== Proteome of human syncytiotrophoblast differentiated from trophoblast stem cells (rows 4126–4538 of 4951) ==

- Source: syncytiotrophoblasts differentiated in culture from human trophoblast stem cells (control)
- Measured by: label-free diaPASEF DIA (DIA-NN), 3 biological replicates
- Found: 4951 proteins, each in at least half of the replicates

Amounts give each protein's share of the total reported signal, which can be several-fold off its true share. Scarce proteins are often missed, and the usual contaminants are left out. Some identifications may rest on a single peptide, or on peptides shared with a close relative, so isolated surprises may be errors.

gene	abundance (ppm)	found in
WASHC1/WASH3P/WASH2P/…	19	3/3
LIPA	19	3/3
CYP2S1	19	3/3
FUT8	19	3/3
UTP15	19	2/3
MTR	19	3/3
DIMT1	18	3/3
RASAL2	18	3/3
FBXO2	18	3/3
PRKCI	18	3/3
TELO2	18	2/3
HLA-A	18	2/3
ANAPC2	18	3/3
ABCB7	18	2/3
VPS50	18	3/3
PANK4	18	3/3
DPF2	18	2/3
PHF23	18	3/3
RIOX2	18	3/3
SUN2	18	3/3
TMEM179B	18	3/3
PIK3C2B	18	3/3
ARSA	18	3/3
CDKN2AIP	18	3/3
PTEN	18	2/3
XRCC4	18	2/3
DERA	18	3/3
RPL7L1	18	3/3
FYB1	18	3/3
CTSV	18	2/3
PTPRE	18	3/3
NOP9	18	3/3
RNF214	18	3/3
SLC12A9	18	3/3
HLA-H/HLA-A	18	3/3
PEX11B	18	3/3
TAPBP	18	2/3
RAB33B	18	3/3
LDHD	18	3/3
NGDN	18	3/3
UTP25	18	2/3
SNRNP27	18	3/3
ECI2	18	3/3
TMEM223	18	2/3
CC2D1B	18	2/3
XIAP	18	3/3
EIF2AK4	18	2/3
PRRC2B	18	3/3
NDUFS6	18	3/3
SLC6A2/SLC6A6/SLC6A8/…	18	3/3
TPPP3	18	2/3
PET100	18	2/3
AARS2	18	2/3
CNNM4	18	3/3
EPHB3	18	2/3
EDEM3	18	3/3
KIF21B/KIF21A	18	3/3
P3H2	18	3/3
MYO18A	18	2/3
GATA3	18	2/3
COMMD6	18	2/3
SMARCD1	18	3/3
NRF1	18	3/3
VPS37A	18	3/3
CSF1R	18	2/3
YIPF2	18	3/3
METTL16	18	3/3
MTMR14	18	3/3
PSG5	18	2/3
HGH1	18	3/3
MVK	18	3/3
MLLT1	17	3/3
TPRKB	17	3/3
DHPS	17	3/3
THEM4	17	2/3
TPRG1L	17	2/3
NPEPL1	17	3/3
SPAST	17	3/3
DIDO1	17	2/3
CCDC186	17	2/3
JCHAIN	17	3/3
TSC2	17	3/3
B4GALT4	17	3/3
CDS1	17	2/3
PFKFB1/PFKFB4	17	2/3
PLTP	17	2/3
WASH3P/WASH2P	17	2/3
LLGL2	17	2/3
TMOD2/TMOD3	17	2/3
ARL15	17	3/3
ADAMTSL4	17	3/3
PWP2	17	2/3
SLC26A2	17	3/3
PIN1	17	2/3
PHRF1	17	2/3
PMM1	17	3/3
DHX8	17	3/3
GNA12	17	2/3
EXOSC7	17	2/3
MTMR12	17	3/3
METTL13	17	3/3
ACBD6	17	3/3
MTMR10	17	3/3
POLR1G	17	2/3
KALRN/TRIO	17	2/3
EYA3	17	2/3
UBXN7	17	2/3
GAMT	17	2/3
OCRL	17	3/3
MKRN2	17	3/3
RARS2	17	2/3
ASPH	17	2/3
NEK7	17	3/3
SDE2	17	3/3
THOC7	17	2/3
ARHGAP12	17	3/3
NSUN4	17	2/3
IREB2	17	3/3
BCKDK	17	3/3
TYMS	17	2/3
OTUD6B	17	2/3
ANK3	17	3/3
RAB34	17	2/3
RASSF2	17	3/3
EIF1AY	17	2/3
NEDD4	17	2/3
RNF14	17	3/3
NECTIN4	17	3/3
QPCTL	17	3/3
MINPP1	17	3/3
RTF2	17	3/3
GALNS	17	3/3
WDR75	17	2/3
YTHDC2	17	2/3
ACBD5	17	3/3
UQCC2	17	3/3
RAP1GAP	17	3/3
WDR74	17	2/3
SERINC3	17	3/3
FMNL3/FMNL2	16	2/3
RPS4Y1/RPS4Y2	16	3/3
GATD1	16	3/3
CLEC1A	16	3/3
NCCRP1	16	3/3
RCL1	16	3/3
ADGRG1	16	3/3
ZNHIT2	16	3/3
NOL6	16	3/3
FXYD3	16	3/3
ATP13A3	16	3/3
SCRN1	16	2/3
OSBPL8	16	2/3
CTDP1	16	3/3
STK4/STK3	16	2/3
TSPAN6	16	2/3
SRGAP2	16	2/3
TBX3	16	3/3
ENTPD4	16	2/3
BCAS3	16	2/3
FMNL1/FMNL2	16	2/3
MTMR3/MTMR4	16	3/3
IFITM1/IFITM3/IFITM2	16	3/3
ARPIN	16	2/3
REPS1	16	3/3
TOR2A	16	3/3
ARG2	16	3/3
POLR2G	16	2/3
PRKCH	16	3/3
MT-ND5	16	3/3
GLIPR2	16	3/3
ABCB10	16	3/3
XPNPEP3	16	2/3
COMMD5	16	2/3
RNF213	16	2/3
MT-ND2	16	3/3
PRKD2	16	2/3
NR2F6	16	2/3
WDR89	16	2/3
BLVRA	16	2/3
PPIL4	16	3/3
SESN2	16	2/3
MT-ND6	16	2/3
LRRC8D	16	3/3
TBC1D13	16	3/3
WDR13	16	3/3
TM7SF2	16	2/3
GXYLT1	16	3/3
PPIL2	16	3/3
FHDC1	16	3/3
RASA2	16	3/3
CRIPT	16	2/3
WASHC2A/WASHC2C	16	3/3
SLC7A6OS	16	2/3
SYDE1	16	3/3
LGALSL	16	2/3
TAF12	16	2/3
MRPL49	16	3/3
FBP1	16	2/3
SLC35F2	16	3/3
MT2A/MT1E/MT1G/…	16	3/3
CCNYL1	16	2/3
HACL1	15	3/3
MED23	15	3/3
MLST8	15	3/3
PPP1R11	15	3/3
MRS2	15	2/3
GADD45GIP1	15	3/3
FAM83B	15	2/3
SAP130	15	2/3
RRP1B	15	2/3
MTMR1	15	2/3
ABHD6	15	3/3
HAPLN1	15	2/3
SFXN3	15	2/3
IPO8	15	3/3
POLR3B	15	3/3
SLC12A2	15	3/3
NCBP3	15	3/3
PHAF1	15	3/3
MRPL20	15	3/3
GATC	15	2/3
MCRIP1	15	2/3
CTCF/CTCFL	15	3/3
ACP2	15	2/3
NAXD	15	3/3
HIP1	15	3/3
MORF4L1	15	3/3
MAP4K5	15	2/3
DEGS1	15	2/3
VPS37B	15	3/3
RDH10	15	2/3
RAPGEF1	15	3/3
STX16	15	3/3
RFC1	15	2/3
NIFK	15	3/3
GRHL1	15	3/3
VPS13C	15	2/3
TTI1	15	3/3
JAK1	15	3/3
ANAPC7	15	3/3
ORC1	15	2/3
MVB12A	15	3/3
MTUS1	15	3/3
SLC38A10	15	3/3
IMPACT	15	3/3
NMES1	15	3/3
TRAPPC8	15	3/3
PIP4P1	15	3/3
PI4KB	15	2/3
MAGED1	15	2/3
CWC22	15	3/3
TBC1D20	15	3/3
TFB1M	15	2/3
CELF2/CELF1	15	2/3
KPNA7	15	2/3
ITGB3	15	3/3
CBX5	15	2/3
PTER	15	2/3
DNAJC25	15	2/3
PALS1	15	2/3
ANAPC1	15	2/3
PFDN4	15	3/3
SLC6A19	15	2/3
SNX17	15	3/3
DNAJB9	15	3/3
GRHL2	15	2/3
MCM3AP	15	2/3
RMC1	15	3/3
WAC	15	2/3
GRB7	15	2/3
MFAP5	15	3/3
NCOA3	15	2/3
COQ9	15	3/3
GREB1L	15	2/3
BMS1	15	2/3
DYM	15	2/3
MAP3K7	15	3/3
ABCC3/ABCC1	15	2/3
PTPRA	15	3/3
SEC11C	15	2/3
BPHL	15	2/3
DHX57	15	2/3
ZDHHC13	15	2/3
CARNMT1	15	3/3
GATAD2B	14	3/3
MCL1	14	3/3
KDSR	14	3/3
PAXBP1	14	2/3
CIAO2A	14	3/3
UQCC1	14	3/3
CCND3	14	2/3
NAA11	14	3/3
RBBP6	14	3/3
EPB41L5	14	3/3
CCNY	14	2/3
RWDD4	14	2/3
DESI1	14	2/3
GALNT6	14	2/3
MIEF1	14	2/3
ATXN7L3B	14	2/3
INTS9	14	2/3
LYRM7	14	3/3
MFF	14	3/3
PTCD1	14	2/3
SIRT1	14	3/3
TAF9/TAF9B	14	3/3
PNISR	14	2/3
SH3YL1	14	2/3
UBE2F	14	2/3
MTMR6	14	2/3
UTP14A	14	3/3
NOA1	14	2/3
MOB3A	14	2/3
SLC30A5	14	2/3
INTS8	14	2/3
MED25/PTOV1	14	3/3
BLTP2	14	2/3
ARHGEF5	14	3/3
CHUK	14	2/3
ATXN3	14	2/3
MED20	14	3/3
USP12/USP46	14	3/3
EFR3A	14	3/3
RBM33	14	2/3
TBL1XR1	14	2/3
SURF6	14	2/3
ATG2B	14	3/3
KRR1	14	2/3
RNGTT	14	3/3
UTRN	14	2/3
HEATR5A	14	3/3
TYW5	14	2/3
SYNRG	14	3/3
POLD3	14	3/3
TNFRSF21	14	3/3
PHYHIPL	14	3/3
SEPTIN3	14	3/3
PLXNA1	14	2/3
HEATR5B	14	3/3
LRWD1	14	3/3
TMA16	14	2/3
ATG2A	14	3/3
GPR89A/GPR89B	14	3/3
AP4E1	14	3/3
SIGLEC5/SIGLEC14	14	2/3
SELENOO	14	3/3
ERBB2	14	2/3
TAB1	14	2/3
MARCKSL1	14	3/3
PRCC	13	3/3
REXO4	13	2/3
AMFR	13	3/3
SBF1/SBF2	13	3/3
TRADD	13	2/3
FAM3A	13	2/3
GALNT7	13	3/3
STAT2	13	2/3
TAP1	13	2/3
RHBDD2	13	3/3
SH3D19	13	3/3
RAB24	13	2/3
ANAPC4	13	2/3
MYO5C/MYO5B/MYO5A	13	3/3
VAMP3	13	3/3
RXRA	13	2/3
TP53BP2	13	2/3
DCAF7	13	2/3
USP19	13	3/3
RPRD1A	13	2/3
RIPK1	13	2/3
MED17	13	2/3
LRSAM1	13	2/3
TIMM8B	13	2/3
IRF2BP1	13	3/3
SLC25A20	13	2/3
TMEM230	13	2/3
DHRS13	13	3/3
SEPTIN4/SEPTIN7	13	2/3
LAMB3	13	2/3
NDUFAF7	13	2/3
DNAJB14	13	2/3
MRPL30	13	3/3
UBE2Q1	13	2/3
MYD88	13	2/3
QSOX2	13	3/3
USP34	13	2/3
TMEM9B	13	2/3
PNMA5	13	2/3
SLC52A1	13	2/3
TRMT10A	13	2/3
SCPEP1	13	2/3
CRELD1	13	2/3
FBP2/FBP1	13	2/3
TRMT61A	13	3/3
NADK	13	2/3
IFRD1	13	2/3
VMA12	13	2/3
INPP5B	13	3/3
SKAP2	13	2/3
REL	13	3/3
SNAPIN	13	2/3
PPM1F	13	2/3
DNAJC21	13	2/3
C11orf52	13	3/3
TAF6	13	3/3
RAPH1	13	2/3
RBM19	13	2/3
PLEKHA7	13	2/3
TOX4	13	2/3
RCC1L	13	2/3
MECP2	13	3/3
PCM1	13	2/3
SLC9A6	13	2/3